Title: C4B63_26g252 (Putative nucleosome assembly protein-like protein), Trypanosoma cruzi [A0A2V2VGA8]

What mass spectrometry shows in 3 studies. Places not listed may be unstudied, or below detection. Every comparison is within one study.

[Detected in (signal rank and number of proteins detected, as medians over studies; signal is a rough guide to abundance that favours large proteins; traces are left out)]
cultured cells  no. 300 of 3200 (1 study)
trypomastigotes  no. 360 of 2300 (1 study)
cultured cells (Trypanosoma cruzi with Rattus norvegicus)  no. 490 of 3100 (1 study)

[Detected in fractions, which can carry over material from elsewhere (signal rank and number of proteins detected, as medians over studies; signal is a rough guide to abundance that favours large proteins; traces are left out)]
cultured cells, soluble fraction  no. 240 of 2000 (1 study)

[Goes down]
metacyclic trypomastigotes vs epimastigotes [Trypanosoma cruzi Sylvio X10 metacyclic trypomastigotes purified from culture vs Trypanosoma cruzi Sylvio X10 epimastigotes from axenic culture]: 2x (n=4)
amastigotes vs epimastigotes [Trypanosoma cruzi Sylvio X10 amastigotes purified from infected H9-C2 cardiomyocyte cultures vs Trypanosoma cruzi Sylvio X10 epimastigotes from axenic culture]: 1.4x (n=4)